## Scarb1, Scavenger receptor class B member 1, Mus musculus

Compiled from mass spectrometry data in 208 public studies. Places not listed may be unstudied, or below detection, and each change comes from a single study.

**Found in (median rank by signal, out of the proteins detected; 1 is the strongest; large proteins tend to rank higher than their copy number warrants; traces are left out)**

Hoxb8-derived neutrophils  rank 850 of 3900 (1 study)
hepatocytes  rank 1100 of 5300 (4 studies, 880 to 2200)
primary hepatocytes  rank 1100 of 4900 (2 studies, 690 to 1500)
ovary  rank 1400 of 6900 (2 studies, 900 to 1900)
BMA3.1A7 cells  rank 1200 of 5500 (1 study)
granulosa cells  rank 1000 of 3200 (1 study)
spinal cord stem cell cultures  rank 1700 of 7700 (1 study)
liver  rank 1400 of 5100 (79 studies, middle half 1200 to 1800)
gonadal white adipocytes  rank 1800 of 7600 (1 study)
MEF cells  rank 1500 of 5100 (1 study)
immortalized bone marrow-derived macrophages  rank 1700 of 5600 (2 studies, 1300 to 2100)
Hoxb8 progenitor cells  rank 1600 of 4800 (1 study)
hepatoma cells  rank 2200 of 8600 (1 study)
B16-F10 cells  rank 2100 of 7400 (1 study)
lymph node fibroblastic reticular cells  rank 1300 of 2800 (1 study)
J774A.1 cells  rank 1900 of 5900 (1 study)
adipose tissue  rank 2100 of 6500 (1 study)
mast cells  rank 2100 of 6600 (1 study)
cardiomyocytes  rank 2000 of 5500 (1 study)
gonadal adipose tissue  rank 2200 of 6400 (1 study)
T-cell blasts  rank 1900 of 4100 (1 study)
C2C12 cells  rank 2500 of 7200 (1 study)
subcutaneous white adipose tissue  rank 2300 of 6100 (3 studies, 2100 to 2800)
Neuro-2a cells  rank 2500 of 7200 (2 studies, 1400 to 3700)
subcutaneous adipose tissue  rank 2400 of 6200 (2 studies, 2300 to 2400)
bone marrow-derived macrophages  rank 2400 of 6400 (4 studies, 1900 to 3800)
visceral adipose tissue  rank 2600 of 6300 (2 studies, 2500 to 2700)
Pfa1 cells  rank 2100 of 4100 (1 study)
liver sinusoidal endothelial cells  rank 2600 of 6500 (1 study)
MII oocytes  rank 2400 of 5200 (2 studies)
NIH-3T3 cells  rank 2600 of 6200 (4 studies, 2200 to 3500)
late 2-cell embryo  rank 2400 of 5200 (2 studies, 2100 to 2700)
late 1-cell embryo  rank 2500 of 5200 (2 studies, 2100 to 2800)
epididymal white adipose tissue  rank 2800 of 6700 (2 studies, 2200 to 3400)
Pfa1 embryonic fibroblasts  rank 1900 of 2800 (1 study)
CLU177 cells  rank 2300 of 4100 (1 study)
RAW264.7 cells  rank 2800 of 5700 (2 studies, 2600 to 3100)
pancreatic cancer cells  rank 3200 of 7100 (1 study)
liver endothelial cells  rank 2400 of 4100 (1 study)
full-grown oocytes  rank 2400 of 3800 (2 studies, 2300 to 2400)
testis  rank 3500 of 8400 (3 studies, 3500 to 4600)
jejunum  rank 2900 of 5400 (3 studies, 2400 to 3900)
liver-recruited macrophages  rank 2700 of 4600 (1 study)
splenic red pulp macrophages  rank 3200 of 6400 (1 study)
IMG microglial cells  rank 3600 of 7700 (2 studies, 2600 to 4600)
bone marrow inflammatory monocytes  rank 3400 of 6700 (1 study)
brown adipose tissue  rank 3100 of 5600 (6 studies, 2000 to 3400)
skeletal muscle  rank 3600 of 7500 (2 studies, 3200 to 4000)
lung  rank 3700 of 7900 (7 studies, 2800 to 5500)
mIMCD3 cells  rank 3200 of 5500 (1 study)
podocytes  rank 3800 of 7400 (1 study)
spinal cord macrophages  rank 4100 of 8400 (1 study)
femur  rank 3500 of 6200 (1 study)
spleen  rank 4100 of 8200 (6 studies, 3300 to 5100)
LM3 cells  rank 3400 of 5800 (1 study)
embryonic fibroblasts  rank 3600 of 6400 (11 studies, middle half 2700 to 3900)
hematopoietic progenitor cells  rank 3700 of 6600 (1 study)
sciatic nerve  rank 3800 of 7100 (2 studies, 3500 to 4200)
brain endothelial cells  rank 3400 of 5500 (3 studies, 2500 to 4400)
forearm bone  rank 3700 of 6400 (1 study)
hippocampus  rank 3800 of 6800 (1 study)
CD8+ T cells  rank 3900 of 6900 (3 studies, 3200 to 4600)
MutuDC cells  rank 3900 of 6400 (1 study)
BV-2 cells  rank 3900 of 6200 (3 studies, 2400 to 4700)
fibroblasts  rank 4000 of 6400 (2 studies, 3300 to 4700)
cortex  rank 4100 of 6700 (1 study)
colon epithelial cells  rank 4400 of 7700 (1 study)
Ba/F3 cells  rank 3800 of 5700 (1 study)
blood myeloid cells  rank 4000 of 6000 (1 study)
Hepa 1-6 cells  rank 4700 of 7800 (1 study)
pancreas  rank 4700 of 7400 (2 studies, 4600 to 4700)
ML-1 cells  rank 4600 of 7000 (1 study)
embryonic stem cells  rank 4700 of 7200 (3 studies, 4300 to 4800)
kidney glomerulus  rank 5300 of 8800 (1 study)
thymus  rank 5200 of 8000 (1 study)
blood progenitor cells  rank 5300 of 8300 (1 study)
MIN6 cells  rank 5400 of 8300 (1 study)

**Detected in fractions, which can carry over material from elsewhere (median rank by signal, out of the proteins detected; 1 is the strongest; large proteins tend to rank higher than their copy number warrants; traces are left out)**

B16-F1R2 cells, extracellular vesicles  rank 140 of 1500 (1 study)
B16-F1 cells, extracellular vesicles  rank 160 of 1500 (1 study)
B16-F10 cells, extracellular vesicles  rank 200 of 1400 (2 studies, 140 to 260)
Melan-A cells, extracellular vesicles  rank 200 of 830 (1 study)
M1 myeloid leukemia cells, cell surface  rank 220 of 800 (1 study)
E0771 LM2 cells, plasma membrane  rank 530 of 3300 (1 study)
placenta, extracellular vesicles  rank 330 of 1200 (1 study)
T-cell blasts, exosomes  rank 560 of 3100 (1 study)
liver, membranes  rank 420 of 1600 (1 study)
T-cell blasts, T-cell immunological synaptosomes  rank 690 of 3300 (1 study)
brown adipocytes, mitochondria  rank 740 of 3200 (1 study)
bone marrow, membranes  rank 1500 of 8500 (1 study)
liver, cytoplasm  rank 1600 of 6600 (1 study)
mesothelial cells, membranes  rank 1800 of 6000 (1 study)

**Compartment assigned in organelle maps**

plasma membrane  liver

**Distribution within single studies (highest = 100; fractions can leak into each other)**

liver 100, kidney 12, brain 7
liver 100, brain 15, kidney 11
subcutaneous white adipose tissue 100, liver 93, gonadal adipose tissue 84, lung 63, down to bone marrow 31
fractions of 4T1 cells: motile vesicles 100, small extracellular vesicles 52, 2800 g pellet 20, blebbisomes 16, down to large extracellular vesicles 16

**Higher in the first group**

TLR9 ligand added vs none, in wild-type B cells stimulated with anti-IgM and anti-CD40 [splenic CD23+ B cells from mice, purified and stimulated in vitro]: 1.5-fold (n=4)
TLR9 ligand added vs none, in Rock1 knockout B cells stimulated with anti-IgM and anti-CD40 [splenic CD23+ B cells from mice, purified and stimulated in vitro]: 1.7-fold (n=4)
anti-IgM + anti-CD40 + IL-4 (40 h) vs naive [B cells purified from lymph nodes of adult C57BL/6 mice]: quantified only in IgM + CD40 + IL-4 (n=3)
methyl beta-cyclodextrin (24 h) vs vehicle [membrane fraction of bone marrow cells from INR leukemic mice cultured ex vivo]: 1.6-fold (n=3)
CD3/CD28 stimulation for 48 h vs not stimulated, Foxk1 knockout [CD8+ T cells from wild-type mice]: quantified only in KO 48 h (n=4)
CYLD-deficient vs wild-type, day 4 of reprogramming [mouse embryonic fibroblasts and early iPSC colonies during reprogramming with Yamanaka factors]: 2.1-fold (n=3)
day 4 neutrophils vs day 0 progenitors, control cells [neutrophils differentiated from mouse Hoxb8 cells for 4 days vs mouse Hoxb8 cell-derived progenitors, before differentiation]: 2.4-fold (n=3)
LPS (12 h) vs untreated [immortalised bone marrow-derived macrophages (iBMDM) from mice, control sgRNA]: 1.7-fold (n=4)
Apc/Smad4 intestinal cancer cachexia vs wild-type littermates, females [liver of C57BL/6N-background mice]: 1.4-fold (n=2)
NPLC0393 vs no NPLC0393, both with CCl4 [liver of male C57BL/6 mice]: 1.6-fold (n=3)
high-fat diet with ethanol in drinking water vs untreated [peptidisc membrane protein library from liver of mice]: 2-fold (n=3)
p62 T352A knock-in vs p62 wild type, both with hepatocyte Atg7 knockout [cytoplasmic fraction of livers from 3-month-old C57BL/6 mice]: 2.3-fold
bleomycin vs saline, in Vcan heterozygous mice [lung tissue of mice]: 4.6-fold (n=3)
bleomycin (21 days) vs PBS, in wild type [lung of adult C57BL/6J mice]: 1.3-fold (n=3)
IL-4 vs untreated [cultured primary mouse mast cells]: 1.6-fold (n=4)
anoxia vs normoxia, both in stiff collagen matrix [NIH 3T3 mouse fibroblasts embedded in 3D collagen type I matrices]: 1.8-fold (n=3)
24 h 2D culture of primary hepatocytes vs whole liver [primary hepatocytes isolated from liver of adult male C57BL/6NTac mice and 2D-cultured vs liver of adult male C57BL/6NTac mice]: 1.8-fold (n=8)
high-fat diet, L-NAME and chronic hypoxia vs standard chow diet [right ventricle of adult mice]: quantified only in RV RV-HFpEF (n=4)
chronic hypoxia added to high-fat diet and L-NAME vs high-fat diet and L-NAME alone [right ventricle of adult mice]: quantified only in RV RV-HFpEF (n=5)

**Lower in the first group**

day 3 vs day 0 of reprogramming, wild-type [mouse embryonic fibroblasts and early iPSC colonies during reprogramming with Yamanaka factors]: 1.6-fold (n=3)
day 3 vs day 0 of reprogramming, CYLD-deficient [mouse embryonic fibroblasts and early iPSC colonies during reprogramming with Yamanaka factors]: 1.5-fold (n=3)
1.5 mM IMT (48 h) vs untreated control [mouse embryonic fibroblasts]: 2.2-fold (n=4)
Ctu1 knockout vs control, both with 50 nM rapamycin [mouse EPP2 pancreatic cancer cells with doxycycline-induced Cas9]: 1.7-fold (n=5)
50 nM rapamycin (40 h) vs DMSO in Ctu1 knockout cells [mouse EPP2 pancreatic cancer cells with doxycycline-induced Cas9]: 1.9-fold (n=5)
DEN-induced tumor vs saline-treated liver [mitochondria isolated from liver of adult C3H/HeJ mice]: 1.5-fold (n=8)
IMT vs vehicle, both on a chow diet [ultrapure mitochondria isolated from liver of adult male C57BL/6N mice on a chow diet]: 1.6-fold (n=3)
IMT vs vehicle, both on a high-fat diet [ultrapure mitochondria isolated from liver of adult male C57BL/6N mice on a high-fat diet]: 1.7-fold (n=3)
liver-specific Lonp1 knockout vs wild type [liver of mice]: 2-fold (n=3)
hepatocyte-specific Atg7 knockout vs control [cytoplasmic fraction of livers from 3-month-old C57BL/6 mice]: 2.3-fold
long-acting glucagon analogue vs vehicle, chow diet [liver of mice]: 1.6-fold (n=4)
Neisseria OMVs (50 µg/mL, 24 h) vs PBS [mouse macrophages in culture]: 2-fold (n=3)
IgE and IL-33 vs untreated [cultured primary mouse mast cells]: 2-fold (n=4)
Ndufs4 knockout vs non-targeting control [allograft tumors of mouse melanoma cells grown in C57BL/6 mice]: 1.5-fold (n=4)
tirapazamine-resistant subline (kept in 5 µM tirapazamine) vs parental line [mouse MH22a hepatoma cells]: 1.7-fold (n=3)
4F mini-oocytes (day 21) vs in vivo fully grown oocytes [oocyte-like cells (mini-oocytes) induced in culture from mouse embryonic stem cells vs fully grown oocytes collected from ovaries of mice]: quantified only in In vivo oocytes (n=3)
8F mini-oocytes (day 21) vs in vivo fully grown oocytes [oocyte-like cells (mini-oocytes) induced in culture from mouse embryonic stem cells vs fully grown oocytes collected from ovaries of mice]: 5-fold (n=3)
IL-4 (48 h) vs untreated [mouse RAW264.7 macrophage cell line]: 2.2-fold (n=3, technical repeats)
14-week-old vs 4-week-old females [sciatic nerve of C57BL/6J mice]: 1.6-fold (n=3)
zygotene vs leptotene spermatocytes [sorted male germ cells from mouse testis]: 1.6-fold (n=3)

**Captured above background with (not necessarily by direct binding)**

LysoTag lysosome IP vs mock IP, wild-type VPS35 [anti-HA pull-downs from immortalized mouse embryonic fibroblasts]: 8.5-fold (n=6)
LysoTag lysosome IP vs mock IP [anti-HA pull-downs from homozygous VPS35 D620N knock-in mouse embryonic fibroblasts]: 8.2-fold (n=6)
hydroxylamine-treated vs no-hydroxylamine control, untreated cells [acyl-biotin exchange pull-downs from immortalized mouse bone marrow-derived macrophages]: quantified only in untreated HA+ (n=3)
hydroxylamine-treated vs no-hydroxylamine control, LPS-stimulated cells [acyl-biotin exchange pull-downs from immortalized mouse bone marrow-derived macrophages]: quantified only in LPS HA+ (n=3)
probe 3aa-labelled enrichment vs no-probe control [streptavidin enrichments from pieces of mouse liver incubated with clickable probes]: 3.5-fold (n=6)
TMEM192-3xHA anti-HA LysoIP vs untagged background, cells without human APOE [anti-HA lysosome immunoprecipitates from mouse Neuro-2a neuroblastoma cells]: 25-fold (n=3)
TMEM192-3xHA anti-HA LysoIP vs untagged background, cells expressing human APOE4 [anti-HA lysosome immunoprecipitates from mouse Neuro-2a neuroblastoma cells]: 20-fold (n=3)

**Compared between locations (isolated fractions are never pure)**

MoVes vs small EVs [extracellular vesicles from mouse 4T1 breast cancer cells]: 2.1-fold higher (n=3)
MoVes vs large EVs [extracellular vesicles from mouse 4T1 breast cancer cells]: 5.6-fold higher (n=3)
kidney vs liver, ZT4 [Mus musculus nuclear extract]: quantified only in Liver ZT4 (n=3)
kidney vs liver, ZT10 [Mus musculus nuclear extract]: quantified only in Liver ZT10 (n=3)
liver vs brain [Mus musculus]: 14-fold higher (n=2)
liver vs brain [Mus musculus]: 6.5-fold higher (n=2)
lung vs liver, ZT10 [Mus musculus nuclear extract]: 4.4-fold lower (n=3)
TIS vs parental cell lysate [Mus musculus T-cell blasts]: 8.6-fold higher (n=3)
exosomes vs parental cell lysate [Mus musculus T-cell blasts]: 18-fold higher (n=3)
TIS vs parental cell lysate [Mus musculus T-cell blasts]: 31-fold higher (n=3)
exosomes vs parental cell lysate [Mus musculus T-cell blasts]: 7.2-fold higher (n=3)